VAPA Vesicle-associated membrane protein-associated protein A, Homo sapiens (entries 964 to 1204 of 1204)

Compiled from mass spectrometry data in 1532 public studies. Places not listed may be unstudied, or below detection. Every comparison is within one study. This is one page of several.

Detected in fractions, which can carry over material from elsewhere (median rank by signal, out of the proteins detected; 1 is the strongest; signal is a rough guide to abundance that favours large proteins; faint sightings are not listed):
* MRC-5 cells, membranes [#550 of 2800 (1 study)]
* HEK293T cells, mitochondria [#560 of 2800 (2 studies, 300 to 810)]
* U2OS cells, mitochondrial membranes [#640 of 3600 (1 study)]
* U2OS cells, microtubule-enriched residue [#560 of 2800 (1 study)]
* HUVEC, extracellular matrix deposit [#440 of 1700 (1 study)]
* PANC-1 cells, culture medium [#570 of 2800 (1 study)]
* HEK293T cells, extracellular vesicles [#690 of 4200 (1 study)]
* SW480 cells, culture medium [#650 of 3700 (2 studies, 620 to 680)]
* KG-1a cells, SMA-resistant membranes [#550 of 2700 (1 study)]
* HCT116 cells, culture medium [#520 of 2400 (1 study)]
* Huh7 cells, cytoplasm [#820 of 5700 (1 study)]
* iPSC-derived cardiomyocytes, culture medium [#430 of 1500 (1 study)]
* plasma cells, cell surface [#650 of 3500 (1 study)]
* KBM-7 cells, chromatin [#620 of 3200 (1 study)]
* adipocytes, mitochondria [#490 of 2000 (1 study)]
* bronchial epithelial cells, mucus [#690 of 4000 (1 study)]
* glioblastoma cells, culture medium [#540 of 2400 (1 study)]
* MOLM-13 cells, mitochondria [#520 of 2100 (1 study)]
* frontal cortex, aggregate-depleted supernatant [#460 of 1500 (1 study)]
* myotubes, culture medium [#590 of 2500 (1 study)]
* BEAS-2B cells, cytoplasm [#730 of 3800 (1 study)]
* MDA-MB-468 cells, culture medium [#580 of 2400 (1 study)]
* virions (Zaire ebolavirus with Homo sapiens) [#680 of 3300 (1 study)]
* MIA PaCa-2 cells, culture medium [#610 of 2600 (1 study)]
* HEK293 cells, chromatin [#800 of 4500 (1 study)]
* 3D bone model, culture medium [#580 of 2300 (1 study)]
* stomach, ultrafiltrate below 10 kDa [#500 of 1700 (1 study)]
* nasal epithelial cells, mucus [#780 of 4000 (1 study)]
* U2OS cells, chromatin [#750 of 3600 (2 studies, 500 to 1000)]
* lung, extracellular vesicles [#530 of 1800 (1 study)]
* HBEC34-KT cells, culture medium [#900 of 5000 (1 study)]
* AMO-1 cells, cell surface [#740 of 3400 (1 study)]
* induced pluripotent stem cells, mitochondria-enriched membranes [#750 of 3300 (1 study)]
* Jurkat cells, nucleus [#570 of 1900 (1 study)]
* MDA-MB-231 cells, extracellular vesicles [#600 of 2000 (1 study)]
* NCI-H358 tumoroids, extracellular matrix extract [#670 of 2500 (1 study)]
* 16HBE14o- cells, microvesicles (Homo sapiens with Mycobacteroides abscessus) [#900 of 4500 (1 study)]
* BxPC-3 cells, culture medium [#680 of 2600 (1 study)]
* pancreatic cancer cell lines, culture medium [#750 of 2900 (2 studies, 440 to 1100)]
* iPSC-derived astrocytes, extracellular vesicles (Homo sapiens with JC polyomavirus) [#830 of 3600 (1 study)]
* lung cancer cell lines, culture medium [#910 of 4100 (1 study)]
* dental pulp stem cells, culture medium [#680 of 2300 (1 study)]
* KM12L4a cells, culture medium [#750 of 2700 (1 study)]
* U2OS cells, mitochondria-enriched membranes [#890 of 3900 (1 study)]
* iPSC-derived motor neurons, synaptosomes [#870 of 3300 (1 study)]
* MDA-MB-231 cells, cytosol [#1000 of 4200 (1 study)]
* iPSC-derived astrocytes, extracellular vesicles [#940 of 3600 (1 study)]
* angular gyrus, Sarkosyl-soluble fraction [#1000 of 4000 (1 study)]
* HNSCC cell lines, culture medium [#870 of 3000 (1 study)]
* engineered vascular tissue, ECM-enriched extract (guanidine) [#1400 of 7800 (1 study)]
* BLaER1 cells, chromatin [#1100 of 4800 (1 study)]
* retina, lysis buffer extract [#1100 of 4400 (1 study)]
* vascular smooth muscle cells, extracellular vesicles [#1100 of 3900 (1 study)]
* metastatic melanoma tissue, extracellular vesicles [#1600 of 6000 (1 study)]

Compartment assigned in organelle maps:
* endoplasmic reticulum [MRC-5 cells, HFFF2 cells, U2OS cells, liver, HEK293 cells, SGBS adipocytes, THP-1 cells, iNeurons, CFBE41o- cells, A549 cells]

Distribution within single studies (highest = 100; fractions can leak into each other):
* HCC1143 cells 100, MDA-MB-157 cells 86, HCC38 cells 84, SUM149PT cells 81, down to CAL-51 cells 52
* MDA-MB-468 cells 100, HCC1937 cells 97, HCC1599 cells 61, BT-549 cells 60, down to HCC2157 cells 39
* SQ20B cells 100, JSQ-3 cells 80, SCC61 cells 33
* cortical neurons 100, neural progenitor cells 69, induced pluripotent stem cells 28
* foreskin fibroblasts 100, embryoid bodies 63, induced pluripotent stem cells 50
* HT-29 cells 100, RKO cells 68, induced pluripotent stem cells 41
* SET-2 cells 100, MM1 cells 86, UT-7 cells 84, HEL92.1.7 cells 79, down to KG-1a cells 23
* RPMI-7951 cells 100, SK-MEL-3 cells 89, SK-MEL-1 cells 86, G-361 cells 71, down to A375 cells 33
* SU.86.86 cells 100, TT cells 56, COR-L24 cells 41, KYSE-270 cells 38
* fractions of trophectoderm stem cells: nanovesicles 100, whole 44, extracellular vesicles 9
* Jurkat cells 100, CAL-33 cells 98, SK-N-AS cells 93, HEK293T cells 31
* adipocytes 100, white adipose tissue 72, stromal vascular fraction 47
* U2OS cells 100, RPE1 cells 76, HCT116 cells 73, HEK293T cells 35
* SNU-387 cells 100, SNU-182 cells 89, HuH-1 cells 89, PLC/PRF/5 cells 70, down to Hep3B cells 33
* K562 cells 100, A431 cells 59, BLM cells 46, LPS141 cells 46, down to SK-MEL-147 cells 25
* Panc 10.05 cells 100, AsPC-1 cells 75, SW1990 cells 64, MIA PaCa-2 cells 34, down to HPAC cells 30
* SNU-387 cells 100, HuH-1 cells 89, SNU-182 cells 88, PLC/PRF/5 cells 70, down to Hep3B cells 33
* NCI-H1437 cells culture medium 100, NCI-H23 cells culture medium 78, NCI-H1975 cells culture medium 44
* astrocytes 100, GIN8 cells 92, GIN28 cells 75, GIN31 cells 38
* CaOV3 cells 100, ES-2 cells 90, SK-OV-3 cells 82, JHOC-5 cells 80, down to OVSAHO cells 35
* T47D cells mitochondria 100, MDA-MB-231 cells mitochondria 73, MCF-12F cells mitochondria 26
* NOMO-1 cells 100, K562 cells 73, MOLM-16 cells 40
* fractions of HEK293T cells: REEP5-positive ER membrane vesicles 100, microsomes 10, whole 4
* fractions of HEK293T cells: SEC61b-positive ER membrane vesicles 100, microsomes 18, whole 10
* fractions of MDA-MB-231 cells: blebbisomes 100, large extracellular vesicles 84, motile vesicles 50, small extracellular vesicles 33

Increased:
* human 22Rv1 prostate cancer cells | PeS-9 (4 µM, 4 h) vs DMSO vehicle | 1.5x (n=3)
* human 22Rv1 prostate cancer cells | PeS-9 (4 µM, 48 h) vs DMSO vehicle | 1.6x (n=3)
* primary human brain astrocytes cultured from healthy cortical tissue | SARS-CoV-2 infection vs mock | 1.3x (n=3)
* primary human brain astrocytes cultured from healthy cortical tissue | HIV-1 and SARS-CoV-2 co-infection vs mock | 1.6x (n=3)
* primary B cells isolated from human peripheral blood and cultured | EBV infection (7 days) vs uninfected | 1.4x (n=3)
* primary B cells isolated from human peripheral blood and cultured | EBV infection (14 days) vs uninfected | 1.4x (n=3)
* engineered cardiac microtissues from human embryonic stem cell-derived cardiomyocytes and fibroblasts | hESC-macrophage engraftment vs no macrophages, day 14 | 1.5x (n=9)
* human cerebral organoids derived from stem cells | day 43 vs day 0 of differentiation | 1.3x (n=4)
* human cerebral organoids derived from stem cells | day 70 vs day 0 of differentiation | 1.6x (n=4)
* human cerebral organoids derived from stem cells | day 120 vs day 0 of differentiation | 1.5x (n=4)
* 10-week cortical organoids differentiated from human induced pluripotent stem cells vs human induced pluripotent stem cells (UCLiOO017-A-1 line) | cortical organoids (IDMA medium) vs undifferentiated iPSCs | 2.6x (n=3)
* cultured human cells (FamC set) | Torin plus ATR inhibitor vs Torin alone | 1.4x (n=4)
* cultured human cells (FamB set) | Torin plus ATR inhibitor vs Torin alone | 1.3x (n=4)
* human neocortex-derived neuroepithelial stem cell cultures | 90 days of differentiation vs undifferentiated stem cells | 2.8x (n=3)
* human HCT116 colorectal cancer cells | BRG1 knockout after 8 months vs early time point | 1.7x (n=2)
* human HEK293 wild-type cells | hypoxia (1% O2, 1 week) vs normoxia (21% O2) | 1.6x (n=3)
* hepatic progenitor cells (day 9 of differentiation) derived from human embryonic stem cells | HNF4A DNA-binding domain deletion vs wild type, at day 9 | 1.5x (n=4)
* human HL-60 clone 15 cells | sodium butyrate plus IL-5 (5 days) vs undifferentiated | 1.5x (n=4)
* human HMC3 microglial cells | narciclasine (24 h) vs DMSO | 1.6x (n=3)
* human HT-1080 fibrosarcoma cells | miR-940 overexpression vs control pre-miR transfection | 1.6x (n=4)
* human HT-29 colorectal adenocarcinoma cells | 50 µM mitragynine (24 h) vs DMSO vehicle | 1.6x (n=5)
* induced hepatocytes differentiated from human iPSCs in culture vs human induced pluripotent stem cells | induced hepatocytes vs iPSCs, both control | 2.2x (n=5)
* human hiPSC-derived Ngn2-induced neurons vs human hiPSCs | Ngn2-induced neurons (18 days) vs hiPSCs | 2.5x (n=2)
* H9 human embryonic stem cells differentiating into induced neurons by NGN2 induction | day 1 vs day 0 of neuronal differentiation | 1.3x (n=2)
* H9 human embryonic stem cells differentiating into induced neurons by NGN2 induction | day 2 vs day 0 of neuronal differentiation | 1.5x (n=2)
* H9 human embryonic stem cells differentiating into induced neurons by NGN2 induction | day 8 vs day 0 of neuronal differentiation | 1.4x (n=2)
* H9 human embryonic stem cells differentiating into induced neurons by NGN2 induction | day 10 vs day 0 of neuronal differentiation | 1.4x (n=2); this study has 5 more such comparisons
* human iPSC-derived NGN2-induced glial-free excitatory neurons (igNeurons) differentiated from iPSCs | 9 days of differentiation vs undifferentiated iPSCs | 1.7x (n=3)
* human iPSC-derived NGN2-induced glial-free excitatory neurons (igNeurons) differentiated from iPSCs | day 40 neurons vs undifferentiated iPSCs | 2.8x (n=3)
* human H9 embryonic stem cell-derived induced neurons at day 20 of differentiation | ATG12 knockout vs wild type | 1.3x (n=4)
* human iPSC-derived cells carrying doxycycline-inducible NGN2, cultured feeder-free | day 7 of neuronal induction vs undifferentiated iPSCs | 2.3x (n=3)
* human iPSC-derived cells carrying doxycycline-inducible NGN2, cultured feeder-free | day 14 of neuronal induction vs undifferentiated iPSCs | 2.1x (n=3)
* human induced pluripotent stem cells differentiated into keratinocytes in culture | day 17 of differentiation vs day 0 | 2.1x (n=5)
* human KOLF2.1J iPSCs differentiated into neurons in culture | day 7 of neuronal differentiation vs undifferentiated iPSCs | 2.3x (n=5)
* human KOLF2.1J iPSCs differentiated into neurons in culture | day 10 of neuronal differentiation vs undifferentiated iPSCs | 2.2x (n=5)
* human KOLF2.1J iPSCs differentiated into neurons in culture | day 14 of neuronal differentiation vs undifferentiated iPSCs | 2.2x (n=5)
* human KOLF2.1J iPSCs differentiated into neurons in culture | day 21 of neuronal differentiation vs undifferentiated iPSCs | 2.4x (n=5)
* human KOLF2.1J iPSCs differentiated into neurons in culture | day 28 of neuronal differentiation vs undifferentiated iPSCs | 2.9x (n=5)
* human NGN3-inducible iPSC-derived neurons (NGN3m line) differentiated in culture | day 3 vs day 0 of doxycycline-induced NGN3 differentiation | 2.1x (n=3)
* human NGN3-inducible iPSC-derived neurons (NGN3m line) differentiated in culture | day 5 vs day 0 of doxycycline-induced NGN3 differentiation | 2.7x (n=3)
* human Ff-I01 iPSCs differentiated into hepatocyte-like cells in 2D culture | day 4 of differentiation vs day 0 iPSCs | 2.4x (n=2)
* human Ff-I01 iPSCs differentiated into hepatocyte-like cells in 2D culture | day 7 of differentiation vs day 0 iPSCs | 3.5x (n=3)
* human Ff-I01 iPSCs differentiated into hepatocyte-like cells in 2D culture | day 9 of differentiation vs day 0 iPSCs | 3x (n=3)
* human Ff-I01 iPSCs differentiated into hepatocyte-like cells in 2D culture | day 11 of differentiation vs day 0 iPSCs | 2.8x (n=3); this study has 3 more such comparisons
* human jejunal enteroids derived from adult stem cells | apical-out suspension culture vs Matrigel culture, both in differentiation medium for 6 days | 2.6x (n=4)
* human K562 cells with SNORD98 gene inactivated | PMA vs untreated, in SNORD98-inactivated cells | 1.6x (n=4)
* human K562 cells | 10-fold excess cysteine vs complete medium (24 h) | 1.6x (n=4)
* immortalized human KM155C25 skeletal muscle satellite cells | differentiation day 3 (72 h) vs proliferating myoblasts (day -1) | 1.3x (n=3)
* immortalized human KM155C25 skeletal muscle satellite cells | differentiation day 4 (96 h) vs proliferating myoblasts (day -1) | 1.5x (n=3)
* immune cell-depleted cell pellets (tumor, hepatocyte and stromal cells) from liver tissue of patients with hepatocellular carcinoma | hepatocellular carcinoma tumor vs adjacent non-tumorous liver | 1.8x (n=29)
* human LNCaP prostate cancer cells grown in 2D culture | apalutamide-resistant vs parental | 2.8x (n=3)
* human LNCaP cells grown in charcoal-stripped serum medium | 10 nM R1881 vs ethanol vehicle | 1.6x (n=3)
* human LNCaP cells | compound T (48 h) vs DMSO | 1.5x (n=3)
* human LUHMES cells differentiated towards neurons in culture | day 15 of differentiation vs day 0, wild type | 2x (n=3)
* airway cells laser-microdissected from human lung tissue sections | fibrotic honeycomb airways vs non-fibrotic control airways | 1.6x (n=6)
* monocyte-derived myeloid cells from healthy human blood donors vs monocytes from healthy human blood donors | M1 macrophages vs monocytes | 2.5x (n=3)
* monocyte-derived myeloid cells from healthy human blood donors vs monocytes from healthy human blood donors | M2 macrophages vs monocytes | 2.6x (n=3)
* serum-free culture medium of human MDA-MB-231 breast cancer cells | palbociclib (7 days) vs DMSO | 1.5x (n=3)
* human MM.1S multiple myeloma cells | E14 (1 µM, 18 h) vs DMSO | 3x (n=4)
* human MO3.13 oligodendroglial cell line | PMA (96 h) vs untreated | 1.8x (n=3)
* human MO3.13 oligodendroglial cell line | PMA vs untreated | 1.6x (n=3)
* extracellular vesicles secreted by human MOLM-14 acute myeloid leukemia cells | 100 nM crenolanib vs DMSO control | 1.4x (n=3)
* extracellular vesicles secreted by human MOLM-14 acute myeloid leukemia cells | 10 nM crenolanib plus 50 nM HPI-1 vs DMSO control | 1.5x (n=3)
* neural progenitor cells differentiated from human induced pluripotent stem cells vs human induced pluripotent stem cells | neural progenitor cells vs pluripotent stem cells | 2.5x (n=6)
* human PaTu-8902 pancreatic cancer cells | 5 uM brequinar (7 days) vs DMSO | 1.4x (n=3)
* human ReNcell neural stem cells differentiated into neurons | day 8 vs day 0 of neuronal induction, 2D culture | 1.5x (n=2)
* human ReNcell neural stem cells differentiated into neurons | day 18 vs day 0 of neuronal induction, 2D culture | 1.8x (n=2)
* human RPTEC/TERT1 renal proximal tubular epithelial cells | FLCN knockout vs FLCN wild-type | 1.7x (n=3)
* human SH-SY5Y neuroblastoma cells | retinoic acid in 10% FBS for 6 days vs undifferentiated | 2.4x (n=3)
* human SH-SY5Y neuroblastoma cells | retinoic acid then retinoic acid plus TPA in 10% FBS for 6 days vs undifferentiated | 2x (n=3)
* human SH-SY5Y neuroblastoma cells | retinoic acid in 3% FBS for 6 days vs undifferentiated | 1.7x (n=3)
* human SH-SY5Y neuroblastoma cells | differentiation for 10 days vs undifferentiated, wild type | 1.6x (n=3)
* sputum of adults and adolescents | primary ciliary dyskinesia vs cystic fibrosis before therapy | 1.7x (n=29)
* patient-derived SU-DIPGXIII diffuse midline glioma cells | FB23-2 (8 µM, 24 h) vs DMSO | 1.7x (n=3)
* human SUM159 breast cancer cells | MZ1-resistant vs parental | 1.7x (n=4)
* human THP-1 cells | Semliki Forest virus infection vs mock | 1.8x (n=4)
* culture supernatant of human THP-1 cells | TNF plus cycloheximide (24 h) vs before treatment | 1.9x (n=4)
* PMA-differentiated human THP-1 macrophages vs human THP-1 cells | PMA-differentiated M0 macrophages vs undifferentiated THP-1 monocytes | 1.7x (n=3)
* culture supernatant of human U937 cells | TNF plus Smac mimetic plus IDN-6556 (7 h) vs untreated | 2.7x (n=4)
* urine of adult people | CKD stage 5 vs healthy controls | 5.2x (n=6)
* tissue-engineered human veins | reconditioning with whole blood vs decellularized | 1.6x (n=15)
* human WERI-RB1 retinoblastoma cells | etoposide-resistant WERI-ETOR vs parental WERI-RB1 | 1.9x (n=5)

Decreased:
* extracellular vesicles isolated from the interstitium of human colon tissue | colon tumour vs non-tumour mucosa | 1.9x (n=10)
* colon tissue of patients with metastatic colorectal cancer | primary colorectal carcinoma vs normal adjacent mucosa | 2.5x (n=4)
* human neocortex-derived neuroepithelial stem cell cultures | 120 days of differentiation vs undifferentiated stem cells | 1.6x (n=2)
* human HL-60 acute myeloid leukemia cells | venetoclax-azacitidine resistant subline vs parental | 1.7x (n=4)
* human iPSC-derived (KOLF2.1J) neurons differentiated for 21 days | H1N1 (MOI 5, 5 days) vs mock infection | 1.9x (n=3)
* human JeKo-1 mantle cell lymphoma cells with CRISPR activation | RNF19B activation vs non-targeting control, both after CTL019 CAR-T cells | 1.7x (n=3)
* kidney organoids differentiated from human induced pluripotent stem cells | day 34 vs day 22 of differentiation | 1.7x (n=3)
* human LNCaP prostate cancer cells vs human RWPE-1 benign prostate epithelial cells | LNCaP prostate cancer cells vs benign RWPE-1 cells, both in MEM | 1.9x (n=3)
* human MCF-7 breast cancer cells FACS-sorted from 3D spheroids | co-culture with neural progenitor cells vs spheroids alone | 1.4x (n=4)
* human MRC-5 lung fibroblast cells | baicalein vs control, both stimulated with TGF-β1 | 1.5x (n=3)
* human NCI-H1975 lung carcinoma cells | TGF-beta (24 h) vs unstimulated | 1.6x (n=3)
* skin tape strips from adults with moderate-to-severe atopic dermatitis, abrocitinib arm | abrocitinib 4 weeks vs before treatment, lesional skin | 2x (n=11)
* sonicate fluid from arthroplasty components removed at revision surgery from people | periprosthetic joint infection vs non-infectious arthroplasty failure | 1.5x (n=24)
* human SW620 colorectal adenocarcinoma cells vs human SW480 colorectal adenocarcinoma cells | SW620 vs SW480 cells | 1.3x (n=3)

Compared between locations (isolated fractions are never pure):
* Homo sapiens | primary adipocytes vs stromal vascular fraction | 2.1x higher (n=7)
* guanidine-HCl extracts of thoracic aortic aneurysm tissue from patients | anion exchange late peak vs protein extract | 5.9x lower (n=4)
* guanidine-HCl extracts of thoracic aortic aneurysm tissue from patients | heparin cation exchange peak vs protein extract | 4.1x higher (n=4)
* extracellular vesicles isolated by density gradient from postmortem brain tissue of individuals with Alzheimer's disease | density fraction 7 (mitochondria-enriched EVs) vs fraction 4 (endo-lysosomal-enriched EVs) | 1.7x lower (n=8)
* extracellular vesicles isolated by density gradient from postmortem brain tissue of individuals with Alzheimer's disease | density fraction 8 vs fraction 1 | 3.5x lower (n=5)
* Homo sapiens CD4+ T cells | membrane/organelle fraction vs cytosol, resting cells | 6.9x higher (n=3)
* Homo sapiens | fibroblasts vs embryonic stem cells | 1.9x higher (n=3)
* Homo sapiens | fibroblasts vs iPSCs | 2x higher (n=3)
* Homo sapiens | foreskin fibroblasts vs H9 embryonic stem cells | 1.4x higher (n=3)
* Homo sapiens | foreskin fibroblasts vs HS980 embryonic stem cells | 1.4x higher (n=3)
* Homo sapiens foreskin fibroblasts | nuclear vs cytoplasmic fraction, mock-infected | 2.2x higher (n=3)
* Homo sapiens HBMEC/ciB cells | plasma membrane vs crude membrane in HBMEC/ciB cells | 1.5x lower (n=3)
* human HEK293T cells expressing cleavable epitope-tagged REEP5 | microsomes vs cell lysate | 2.1x higher (n=3)
* human HEK293T cells expressing cleavable epitope-tagged SEC61b | microsomes vs cell lysate | 1.7x higher (n=3)
* Homo sapiens | HT-29 cells vs iPSCs | 2.4x higher (n=3)
* Homo sapiens | Huh-7 Lunet hepatoma cells vs HEK293 cells | quantified only in Huh-7 Lunet (n=4)
* extracellular vesicles from conditioned medium of human Jurkat cells | 100,000 g pellet vs 10,000 g pellet | 3x lower (n=3)
* Homo sapiens | KURAMOCHI vs OVSAHO cells | 1.5x higher (n=6)
* Homo sapiens | KURAMOCHI vs CAOV3 cells | 1.8x lower (n=6)
* Homo sapiens | low-density vs normal-density neutrophils, both from G-CSF-treated donors | 3.2x lower (n=6)
* extracellular vesicles from human MDA-MB-231 breast cancer cells | MoVes vs small EVs | 1.5x higher (n=3)
* Homo sapiens | monocytes vs CD8+ T cells | 1.8x higher (n=4)
* Homo sapiens | hSYN1::dTomato+ neurons vs SOX2::EGFP+ progenitors at day 40 | 1.6x higher (n=3)
* Homo sapiens | stroma vs tumor epithelium | 2.4x lower (n=15)
* Homo sapiens prefrontal cortex | large EVs vs small EVs, both from non-demented controls | 4.6x lower (n=3, technical repeats)
* Homo sapiens | RKO cells vs iPSCs | 1.6x higher (n=3)
* human SW480 colorectal cancer cells | small extracellular vesicles vs cell lysate | 4.7x lower (n=3)
* human SW480 colorectal cancer cells | large extracellular vesicles vs cell lysate | 2.3x lower (n=3)
* human SW480 colorectal cancer cells | small membrane-bound remnants vs cell lysate | 1.7x lower (n=3)
* human SW620 colorectal cancer cells | large extracellular vesicles vs cell lysate | 3.8x lower (n=3)
* human SW620 colorectal cancer cells | small membrane-bound remnants vs cell lysate | 2x lower (n=3)
* Homo sapiens trophectoderm stem cells | extracellular vesicles vs whole cell lysate | 4.3x lower (n=6)
* Homo sapiens | whole adipose tissue vs stromal vascular fraction | 1.6x higher (n=7)

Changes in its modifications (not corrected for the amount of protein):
* K38 acetylation (Q9P0L0): human JJN3 multiple myeloma cells | KANSL2 knockout vs wild type | 1.5x lower (n=4)
* S153 phosphorylation (Q9P0L0): human OVCAR5 ovarian cancer cells | cisplatin for 24 h vs untreated, V5 control cells | 2.2x lower (n=4)
* S153 phosphorylation (Q9P0L0): human OVCAR5 ovarian cancer cells | cisplatin for 24 h vs untreated, V5-CT45 cells | 3.1x lower (n=4)
* S153 phosphorylation (Q9P0L0): human PANC-1 pancreatic carcinoma cells | vvDD-IL2 vaccinia virus infection vs mock | 1.6x higher (n=4)
* S153 phosphorylation (Q9P0L0): human retinal pigment epithelial cells | USP7 inhibitor (4 h) vs untreated | 1.8x lower (n=2)
* S153 phosphorylation (Q9P0L0): human retinal pigment epithelial cells | okadaic acid vs untreated | 1.7x higher (n=3)
* S153 phosphorylation (Q9P0L0): human pluripotent stem cells differentiating into cerebral organoids | 8 days vs 0 min of differentiation | 1.3x lower (n=4)
* S164 phosphorylation (Q9P0L0): human OVCAR5 ovarian cancer cells | cisplatin for 24 h vs untreated, V5-CT45 cells | 3.8x lower (n=4)
* S164 phosphorylation (Q9P0L0): human retinal pigment epithelial cells | USP7 inhibitor (4 h) vs untreated | 1.3x higher (n=2)
* S164 phosphorylation (Q9P0L0): human retinal pigment epithelial cells | okadaic acid vs untreated | 2.8x higher (n=3)
* S166 phosphorylation (Q9P0L0): human HCT116 cells | Salmonella infection (30 min) vs uninfected | 2.4x higher (n=3)
* S166 phosphorylation (Q9P0L0): human PANC-1 pancreatic carcinoma cells | vvDD-IL2 vaccinia virus infection vs mock | 1.3x higher (n=4)
* S166 phosphorylation (Q9P0L0): human retinal pigment epithelial cells | USP7 inhibitor (4 h) vs untreated | 1.5x higher (n=2)
* S166 phosphorylation (Q9P0L0): human retinal pigment epithelial cells | okadaic acid vs untreated | 3x higher (n=3)
* S214 phosphorylation (Q9P0L0): human BL-2 Burkitt lymphoma cells | 30 min anti-IgM stimulation vs unstimulated, both with DMSO solvent | 4.6x higher (n=2)
* S214 phosphorylation (Q9P0L0): human BT-474 cells | 10% serum (10 min) vs untreated | 1.6x higher (n=4)
* S214 phosphorylation (Q9P0L0): human cardiac myocytes (HCM) in culture | 10% serum (10 min) vs untreated | 1.8x higher (n=4)
* S214 phosphorylation (Q9P0L0): human NCI-H358 lung cancer cells | MRTX1257 (24 h) vs DMSO | 2.8x lower (n=4)
* S214 phosphorylation (Q9P0L0): human NCI-H358 lung cancer cells | MRTX1257 (72 h) vs DMSO | 1.8x lower (n=4)
* S214 phosphorylation (Q9P0L0): human HaCaT cells | 10% serum (10 min) vs untreated | 140x higher (n=4)
* S214 phosphorylation (Q9P0L0): human Jurkat T cells | activation for 15 min vs unstimulated | 3.1x higher (n=3)
* S214 phosphorylation (Q9P0L0): human Jurkat T cells | activation for 6 h vs unstimulated | 2.3x higher (n=3)
* S214 phosphorylation (Q9P0L0): human Jurkat T cells | activation for 18 h vs unstimulated | 1.8x higher (n=3)
* S214 phosphorylation (Q9P0L0): human T24 bladder cancer cells | hypoxia and glucose deprivation vs normoxia and glucose-replete | 4.1x higher (n=3)
* S3 phosphorylation (Q9P0L0): human PANC-1 pancreatic carcinoma cells | vvDD-IL2 vaccinia virus infection vs mock | 1.9x higher (n=4)
* S3 phosphorylation (Q9P0L0): human skin-derived mast cells cultured from skin | SCF (8 min) vs untreated | 7.9x higher (n=3)
* S3 phosphorylation (Q9P0L0): human skin-derived mast cells cultured from foreskin tissue | SCF (8 min) vs untreated | 7.9x higher (n=3)
* S65 phosphorylation (Q9P0L0): human MCF7 breast cancer cells | long-term estrogen-deprived (LTED) vs parental, both serum-starved and unstimulated | 5.4x higher (n=3)
* S65 phosphorylation (Q9P0L0): human MCF7 breast cancer cells | tamoxifen-resistant (TAMR) vs parental, both serum-starved and unstimulated | 6.3x higher (n=3)
* T170 phosphorylation (Q9P0L0): human HaCaT cells | 10% serum (10 min) vs untreated | 2x higher (n=4)
* T170 phosphorylation (Q9P0L0): human OVCAR5 ovarian cancer cells | cisplatin for 24 h vs untreated, V5-CT45 cells | 2.1x lower (n=4)
* Y59 phosphorylation (Q9P0L0): human cardiac myocytes (HCM) in culture | 10% serum (10 min) vs untreated | 5.9x lower (n=4)